## Shh – Sonic hedgehog protein in Mus musculus

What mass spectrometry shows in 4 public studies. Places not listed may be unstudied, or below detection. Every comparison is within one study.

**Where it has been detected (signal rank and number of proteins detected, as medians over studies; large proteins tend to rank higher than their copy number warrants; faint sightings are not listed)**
- thalamus | #4700 of 8800 (1 study)
- brain | #5000 of 9100 (2 studies, 3900 to 6100)

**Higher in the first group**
- Fa2h knockout vs wild type, at 13 months of age — myelin purified from brains of mice — 1.4x (n=3)